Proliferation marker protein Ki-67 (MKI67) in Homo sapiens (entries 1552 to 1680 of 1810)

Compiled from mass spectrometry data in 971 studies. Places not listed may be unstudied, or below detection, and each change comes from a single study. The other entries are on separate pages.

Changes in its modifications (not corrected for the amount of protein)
T1557 phosphorylation (P46013): human PANC-1 pancreatic carcinoma cells; vvDD-IL2 vaccinia virus infection vs mock: 1.5-fold lower (n=4)
T1557 phosphorylation (P46013): human RPE1 epithelial cells; DYRK1B-SFB overexpression (doxycycline, 36 h) vs DYRK1B control line: 1.9-fold lower (n=2)
T1557 phosphorylation (P46013): human RPE-1 retinal pigment epithelial cells; DYRK1A(WT)-SFB overexpression vs parental: 3.3-fold lower (n=4)
T1557 phosphorylation (P46013): human RPE-1 retinal pigment epithelial cells; kinase-dead DYRK1A(K188R)-SFB vs wild-type DYRK1A-SFB overexpression: 3.5-fold higher (n=4)
T1557 phosphorylation (P46013): human U251 glioblastoma cells; 10 µM ALGERNON (72 h) vs untreated: 2-fold higher (n=4)
T1691 phosphorylation (P46013): human BL-2 Burkitt lymphoma cells; 30 min anti-IgM stimulation vs unstimulated, both with DMSO solvent: 3.3-fold lower (n=2)
T1691 phosphorylation (P46013): human PANC-1 pancreatic carcinoma cells; vvDD-IL2 vaccinia virus infection vs mock: 1.7-fold lower (n=4)
T1699 phosphorylation (P46013): human BL-2 Burkitt lymphoma cells; 30 min anti-IgM stimulation vs unstimulated, both with DMSO solvent: 7.5-fold lower (n=2)
T1719 phosphorylation (P46013): human BL-2 Burkitt lymphoma cells; 30 min anti-IgM stimulation vs unstimulated, both with DMSO solvent: 2.3-fold lower (n=2)
T1719 phosphorylation (P46013): human PANC-1 pancreatic carcinoma cells; vvDD-IL2 vaccinia virus infection vs mock: 2.2-fold lower (n=4)
T1719 phosphorylation (P46013): human SW837 colorectal cancer cells; MRTX1257 (72 h) vs DMSO: 1.7-fold lower (n=4)
T1747 phosphorylation (P46013): human A549 cells; HBSS starvation (1 h) vs fed DMEM: 2.4-fold lower (n=6)
T1747 phosphorylation (P46013): human BL-2 Burkitt lymphoma cells; 30 min anti-IgM stimulation vs unstimulated, both with DMSO solvent: 2.8-fold lower (n=2)
T1747 phosphorylation (P46013): human pluripotent stem cells differentiating into cerebral organoids; 4 days vs 0 min of differentiation: 1.4-fold lower (n=4)
T1747 phosphorylation (P46013): human pluripotent stem cells differentiating into cerebral organoids; 8 days vs 0 min of differentiation: 1.4-fold lower (n=4)
T1747 phosphorylation (P46013): human SW-480 colorectal adenocarcinoma cells; LB-100 (4 µM, 12 h) vs untreated: 3.3-fold higher (n=4)
T1747 phosphorylation (P46013): human U251 glioblastoma cells; 10 µM ALGERNON (72 h) vs untreated: 2.2-fold higher (n=4)
T1764 phosphorylation (P46013): human HaCaT cells; 10% serum (10 min) vs untreated: 3-fold higher (n=4)
T1764 phosphorylation (P46013): human MM.1S multiple myeloma cells; 18 nM carfilzomib (24 h) vs DMSO: 5.6-fold lower (n=3)
T1764 phosphorylation (P46013): human PANC-1 pancreatic carcinoma cells; vvDD-IL2 vaccinia virus infection vs mock: 2.1-fold lower (n=4)
T1764 phosphorylation (P46013): human pancreatic ductal adenocarcinoma cells; copanlisib plus subasumstat (24 h) vs vehicle control (24 h): 1.6-fold lower (n=3)
T1764 phosphorylation (P46013): human retinal pigment epithelial cells; USP7 inhibitor (2 h) vs untreated: 1.5-fold higher (n=3)
T1764 phosphorylation (P46013): human retinal pigment epithelial cells; USP7 inhibitor (4 h) vs untreated: 2.5-fold higher (n=2)
T1764 phosphorylation (P46013): human retinal pigment epithelial cells; okadaic acid vs untreated: 1.8-fold higher (n=3)
T1764 phosphorylation (P46013): human RPE1 epithelial cells; DYRK1B-SFB overexpression (doxycycline, 36 h) vs DYRK1B control line: 2.1-fold lower (n=2)
T1764 phosphorylation (P46013): human SW-480 colorectal adenocarcinoma cells; LB-100 (4 µM, 12 h) vs untreated: 3.6-fold higher (n=4)
T1764 phosphorylation (P46013): human U2OS osteosarcoma cells; ionizing irradiation vs untreated, RNA-Bee lysis: 1.8-fold higher (n=3)
T1775 phosphorylation (P46013): human BL-2 Burkitt lymphoma cells; 30 min anti-IgM stimulation vs unstimulated, both with DMSO solvent: 4.2-fold lower (n=2)
T1775 phosphorylation (P46013): human retinal pigment epithelial cells; okadaic acid vs untreated: 1.6-fold lower (n=3)
T1775 phosphorylation (P46013): human U251 glioblastoma cells; 10 µM ALGERNON (72 h) vs untreated: 2.2-fold higher (n=4)
T1784 phosphorylation (P46013): human A549 cells; HBSS starvation (1 h) vs fed DMEM: 2.4-fold lower (n=6)
T1784 phosphorylation (P46013): human BL-2 Burkitt lymphoma cells; 30 min anti-IgM stimulation vs unstimulated, both with DMSO solvent: 4.3-fold lower (n=2)
T1784 phosphorylation (P46013): human PANC-1 pancreatic carcinoma cells; vvDD-IL2 vaccinia virus infection vs mock: 1.7-fold lower (n=4)
T1784 phosphorylation (P46013): human pluripotent stem cells differentiating into cerebral organoids; 4 days vs 0 min of differentiation: 1.3-fold lower (n=4)
T1797 phosphorylation (P46013): human MIA PaCa-2 pancreatic cancer cells; MRTX1257 (24 h) vs DMSO: 1.6-fold lower (n=4)
T1797 phosphorylation (P46013): human SW837 colorectal cancer cells; MRTX1257 (72 h) vs DMSO: 1.7-fold lower (n=4)
T1801 phosphorylation (P46013): human 5637 bladder cancer cells; hypoxia and glucose deprivation vs normoxia and glucose-replete: quantified only in 5637 normoxia (n=3)
T1801 phosphorylation (P46013): human A549 cells; HBSS starvation (1 h) vs fed DMEM: 2.8-fold lower (n=6)
T1801 phosphorylation (P46013): human BL-2 Burkitt lymphoma cells; 30 min anti-IgM stimulation vs unstimulated, both with DMSO solvent: 4.6-fold lower (n=2)
T1801 phosphorylation (P46013): human cardiac myocytes (HCM) in culture; 10% serum (10 min) vs untreated: 15-fold lower (n=4)
T1801 phosphorylation (P46013): FACS-sorted erythroid cells from in vitro differentiation of human CD34+ hematopoietic stem and progenitor cells; orthochromatic stage vs polychromatophilic stage: 3.1-fold lower (n=4)
T1801 phosphorylation (P46013): human HCT116 cells; Salmonella infection (30 min) vs uninfected: 2.4-fold lower (n=3)
T1801 phosphorylation (P46013): human HCT116 cells; Salmonella infection (2 h) vs uninfected: 2.4-fold lower (n=3)
T1801 phosphorylation (P46013): human MIA PaCa-2 pancreatic cancer cells; MRTX1257 (24 h) vs DMSO: 1.8-fold lower (n=4)
T1801 phosphorylation (P46013): human PANC-1 pancreatic carcinoma cells; vvDD-IL2 vaccinia virus infection vs mock: 1.5-fold lower (n=4)
T1801 phosphorylation (P46013): human RPE1 epithelial cells; DYRK1B-SFB overexpression (doxycycline, 36 h) vs DYRK1B control line: 3.9-fold lower (n=2)
T1801 phosphorylation (P46013): human RPE-1 retinal pigment epithelial cells; DYRK1A(WT)-SFB overexpression vs parental: 2.9-fold lower (n=4)
T1801 phosphorylation (P46013): human RPE-1 retinal pigment epithelial cells; kinase-dead DYRK1A(K188R)-SFB vs wild-type DYRK1A-SFB overexpression: 4.6-fold higher (n=4)
T1801 phosphorylation (P46013): human pluripotent stem cells differentiating into cerebral organoids; 4 days vs 0 min of differentiation: 1.4-fold lower (n=4)
T1801 phosphorylation (P46013): human pluripotent stem cells differentiating into cerebral organoids; 8 days vs 0 min of differentiation: 1.5-fold lower (n=4)
T1801 phosphorylation (P46013): human SW-480 colorectal adenocarcinoma cells; LB-100 (4 µM, 12 h) vs untreated: 3-fold higher (n=4)
T1801 phosphorylation (P46013): human SW837 colorectal cancer cells; MRTX1257 (72 h) vs DMSO: 2-fold lower (n=4)
T1801 phosphorylation (P46013): human U251 glioblastoma cells; 10 µM ALGERNON (72 h) vs untreated: 2.5-fold higher (n=4)
T1841 phosphorylation (P46013): human A549 cells; HBSS starvation (1 h) vs fed DMEM: 3-fold lower (n=6)
T1841 phosphorylation (P46013): human BL-2 Burkitt lymphoma cells; 30 min anti-IgM stimulation vs unstimulated, both with DMSO solvent: 3.3-fold lower (n=2)
T1841 phosphorylation (P46013): human PANC-1 pancreatic carcinoma cells; vvDD-IL2 vaccinia virus infection vs mock: 1.6-fold lower (n=4)
T1841 phosphorylation (P46013): human SW-480 colorectal adenocarcinoma cells; LB-100 (4 µM, 12 h) vs untreated: 3.6-fold higher (n=4)
T1841 phosphorylation (P46013): human SW837 colorectal cancer cells; MRTX1257 (72 h) vs DMSO: 1.6-fold lower (n=4)
T1841 phosphorylation (P46013): human U251 glioblastoma cells; 10 µM ALGERNON (72 h) vs untreated: 2.6-fold higher (n=4)
T1844 phosphorylation (P46013): human A549 cells; HBSS starvation (1 h) vs fed DMEM: 3.1-fold lower (n=6)
T1844 phosphorylation (P46013): human RPE1 epithelial cells; DYRK1B-SFB overexpression (doxycycline, 36 h) vs DYRK1B control line: 2.8-fold lower (n=2)
T1849 phosphorylation (P46013): human A549 cells; HBSS starvation (1 h) vs fed DMEM: 2-fold lower (n=6)
T1849 phosphorylation (P46013): human BL-2 Burkitt lymphoma cells; 30 min anti-IgM stimulation vs unstimulated, both with DMSO solvent: 1.5-fold lower (n=2)
T1869 phosphorylation (P46013): human BL-2 Burkitt lymphoma cells; 30 min anti-IgM stimulation vs unstimulated, both with DMSO solvent: 4.2-fold lower (n=2)
T1869 phosphorylation (P46013): human OVCAR5 ovarian cancer cells; cisplatin for 24 h vs untreated, V5 control cells: 2.1-fold higher (n=4)
T1869 phosphorylation (P46013): human OVCAR5 ovarian cancer cells; cisplatin for 24 h vs untreated, V5-CT45 cells: 3.8-fold higher (n=4)
T1869 phosphorylation (P46013): human PANC-1 pancreatic carcinoma cells; vvDD-IL2 vaccinia virus infection vs mock: 1.8-fold lower (n=4)
T1869 phosphorylation (P46013): human pancreatic ductal adenocarcinoma cells; copanlisib (24 h) vs vehicle control (24 h): 2.6-fold lower (n=3)
T1869 phosphorylation (P46013): human pancreatic ductal adenocarcinoma cells; copanlisib plus subasumstat (24 h) vs vehicle control (24 h): 2.4-fold lower (n=3)
T1869 phosphorylation (P46013): human retinal pigment epithelial cells; okadaic acid vs untreated: 1.7-fold higher (n=3)
T1869 phosphorylation (P46013): human RPE-1 retinal pigment epithelial cells; DYRK1A(WT)-SFB overexpression vs parental: 3.8-fold lower (n=4)
T1869 phosphorylation (P46013): human RPE-1 retinal pigment epithelial cells; kinase-dead DYRK1A(K188R)-SFB vs wild-type DYRK1A-SFB overexpression: 3-fold higher (n=4)
T1869 phosphorylation (P46013): human SW-480 colorectal adenocarcinoma cells; LB-100 (4 µM, 12 h) vs untreated: 2.2-fold higher (n=4)
T1923 phosphorylation (P46013): human 5637 bladder cancer cells; hypoxia and glucose deprivation vs normoxia and glucose-replete: quantified only in 5637 normoxia (n=3)
T1923 phosphorylation (P46013): human A549 cells; HBSS starvation (1 h) vs fed DMEM: 2.5-fold lower (n=6)
T1923 phosphorylation (P46013): human BL-2 Burkitt lymphoma cells; 30 min anti-IgM stimulation vs unstimulated, both with DMSO solvent: 3.9-fold lower (n=2)
T1923 phosphorylation (P46013): human BT-474 cells; 10% serum (10 min) vs untreated: 1.5-fold higher (n=4)
T1923 phosphorylation (P46013): human cardiac myocytes (HCM) in culture; 10% serum (10 min) vs untreated: 2.7-fold higher (n=4)
T1923 phosphorylation (P46013): human DLD-1 cells; 10% serum (10 min) vs untreated: 1.9-fold higher (n=4)
T1923 phosphorylation (P46013): human HCT116 cells; Salmonella infection for 2 h vs 30 min: 2-fold lower (n=3)
T1923 phosphorylation (P46013): human Jurkat T cells; activation for 18 h vs unstimulated: 1.7-fold higher (n=3)
T1923 phosphorylation (P46013): human MIA PaCa-2 pancreatic cancer cells; MRTX1257 (24 h) vs DMSO: 2.2-fold lower (n=4)
T1923 phosphorylation (P46013): human PANC-1 pancreatic carcinoma cells; vvDD-IL2 vaccinia virus infection vs mock: 1.7-fold lower (n=4)
T1923 phosphorylation (P46013): human pancreatic ductal adenocarcinoma cells; copanlisib plus subasumstat (24 h) vs vehicle control (24 h): 2.6-fold lower (n=3)
T1923 phosphorylation (P46013): human retinal pigment epithelial cells; okadaic acid vs untreated: 2-fold higher (n=3)
T1923 phosphorylation (P46013): human RPE1 epithelial cells; DYRK1B-SFB overexpression (doxycycline, 36 h) vs DYRK1B control line: 1.8-fold lower (n=2)
T1923 phosphorylation (P46013): human RPE-1 retinal pigment epithelial cells; DYRK1A(WT)-SFB overexpression vs parental: 2.3-fold lower (n=4)
T1923 phosphorylation (P46013): human RPE-1 retinal pigment epithelial cells; kinase-dead DYRK1A(K188R)-SFB vs wild-type DYRK1A-SFB overexpression: 4.2-fold higher (n=4)
T1923 phosphorylation (P46013): human pluripotent stem cells differentiating into cerebral organoids; 4 days vs 0 min of differentiation: 1.4-fold lower (n=4)
T1923 phosphorylation (P46013): human pluripotent stem cells differentiating into cerebral organoids; 8 days vs 0 min of differentiation: 1.4-fold lower (n=4)
T1923 phosphorylation (P46013): human SW-480 colorectal adenocarcinoma cells; LB-100 (4 µM, 12 h) vs untreated: 2.9-fold higher (n=4)
T1923 phosphorylation (P46013): human SW837 colorectal cancer cells; MRTX1257 (72 h) vs DMSO: 2.2-fold lower (n=4)
T1923 phosphorylation (P46013): human U251 glioblastoma cells; 10 µM ALGERNON (72 h) vs untreated: 2-fold higher (n=4)
T1963 phosphorylation (P46013): human A549 cells; HBSS starvation (1 h) vs fed DMEM: 2.4-fold lower (n=6)
T1963 phosphorylation (P46013): human BL-2 Burkitt lymphoma cells; 30 min anti-IgM stimulation vs unstimulated, both with DMSO solvent: 3.3-fold lower (n=2)
T1963 phosphorylation (P46013): FACS-sorted erythroid cells from in vitro differentiation of human CD34+ hematopoietic stem and progenitor cells; orthochromatic stage vs polychromatophilic stage: 3.3-fold lower (n=4)
T1963 phosphorylation (P46013): human MIA PaCa-2 pancreatic cancer cells; MRTX1257 (24 h) vs DMSO: 1.7-fold lower (n=4)
T1963 phosphorylation (P46013): human PANC-1 pancreatic carcinoma cells; vvDD-IL2 vaccinia virus infection vs mock: 2.1-fold lower (n=4)
T1963 phosphorylation (P46013): human SW-480 colorectal adenocarcinoma cells; LB-100 (4 µM, 12 h) vs untreated: 3.6-fold higher (n=4)
T1963 phosphorylation (P46013): human U251 glioblastoma cells; 10 µM ALGERNON (72 h) vs untreated: 2.9-fold higher (n=4)
T1991 phosphorylation (P46013): human OVCAR5 ovarian cancer cells; cisplatin for 24 h vs untreated, V5 control cells: 2.5-fold higher (n=4)
T1991 phosphorylation (P46013): human PANC-1 pancreatic carcinoma cells; vvDD-IL2 vaccinia virus infection vs mock: 1.7-fold lower (n=4)
T1991 phosphorylation (P46013): human pancreatic ductal adenocarcinoma cells; copanlisib (24 h) vs vehicle control (24 h): 2.2-fold lower (n=3)
T1991 phosphorylation (P46013): human pancreatic ductal adenocarcinoma cells; copanlisib plus subasumstat (24 h) vs vehicle control (24 h): 2-fold lower (n=3)
T1991 phosphorylation (P46013): human SU-DHL-4 cells; additional 10% serum (10 min) vs untreated: 3.2-fold lower (n=4)
T1991 phosphorylation (P46013): human SW-480 colorectal adenocarcinoma cells; LB-100 (4 µM, 12 h) vs untreated: 2.6-fold higher (n=4)
T1991 phosphorylation (P46013): human U251 glioblastoma cells; 10 µM ALGERNON (72 h) vs untreated: 1.8-fold higher (n=4)
T2065 phosphorylation (P46013): human DLD-1 cells; 10% serum (10 min) vs untreated: 2.1-fold higher (n=4)
T2085 phosphorylation (P46013): human A549 cells; HBSS starvation (1 h) vs fed DMEM: 2-fold lower (n=6)
T2085 phosphorylation (P46013): human BL-2 Burkitt lymphoma cells; 30 min anti-IgM stimulation vs unstimulated, both with DMSO solvent: 3.2-fold lower (n=2)
T2085 phosphorylation (P46013): human DLD-1 cells; 10% serum (10 min) vs untreated: 2-fold higher (n=4)
T2085 phosphorylation (P46013): FACS-sorted erythroid cells from in vitro differentiation of human CD34+ hematopoietic stem and progenitor cells; orthochromatic stage vs polychromatophilic stage: 3.7-fold lower (n=4)
T2085 phosphorylation (P46013): human OE19 oesophageal adenocarcinoma cells; lapatinib (24 h) vs DMSO: 1.9-fold higher (n=3)
T2085 phosphorylation (P46013): human PANC-1 pancreatic carcinoma cells; vvDD-IL2 vaccinia virus infection vs mock: 1.7-fold lower (n=4)
T2085 phosphorylation (P46013): human pancreatic ductal adenocarcinoma cells; copanlisib plus subasumstat (24 h) vs vehicle control (24 h): 2-fold lower (n=3)
T2085 phosphorylation (P46013): human RPE1 epithelial cells; DYRK1B-SFB overexpression (doxycycline, 36 h) vs DYRK1B control line: 1.4-fold lower (n=2)
T2085 phosphorylation (P46013): human RPE-1 retinal pigment epithelial cells; kinase-dead DYRK1A(K188R)-SFB vs wild-type DYRK1A-SFB overexpression: 3.7-fold higher (n=4)
T2085 phosphorylation (P46013): human SW-480 colorectal adenocarcinoma cells; LB-100 (4 µM, 12 h) vs untreated: 1.8-fold higher (n=4)
T2085 phosphorylation (P46013): human SW837 colorectal cancer cells; MRTX1257 (72 h) vs DMSO: 1.7-fold lower (n=4)
T2085 phosphorylation (P46013): human U251 glioblastoma cells; 10 µM ALGERNON (72 h) vs untreated: 2-fold higher (n=4)
T2089 phosphorylation (P46013): human BL-2 Burkitt lymphoma cells; 30 min anti-IgM stimulation vs unstimulated, both with DMSO solvent: 2.4-fold lower (n=2)
T2113 phosphorylation (P46013): human A549 cells; HBSS starvation (1 h) vs fed DMEM: 2.4-fold lower (n=6)
T2113 phosphorylation (P46013): human OVCAR5 ovarian cancer cells; cisplatin for 24 h vs untreated, V5 control cells: 2.9-fold higher (n=4)
T2113 phosphorylation (P46013): human SW-480 colorectal adenocarcinoma cells; LB-100 (4 µM, 12 h) vs untreated: 2-fold higher (n=4)
T2123 phosphorylation (P46013): human PANC-1 pancreatic carcinoma cells; vvDD-IL2 vaccinia virus infection vs mock: 1.5-fold lower (n=4)
T2123 phosphorylation (P46013): human retinal pigment epithelial cells; USP7 inhibitor (2 h) vs untreated: 1.7-fold higher (n=3)
T2123 phosphorylation (P46013): human retinal pigment epithelial cells; USP7 inhibitor (4 h) vs untreated: 2.4-fold higher (n=2)
T2183 phosphorylation (P46013): human BL-2 Burkitt lymphoma cells; 30 min anti-IgM stimulation vs unstimulated, both with DMSO solvent: 3.7-fold lower (n=2)
T2203 phosphorylation (P46013): human A549 cells; HBSS starvation (1 h) vs fed DMEM: 3-fold lower (n=6)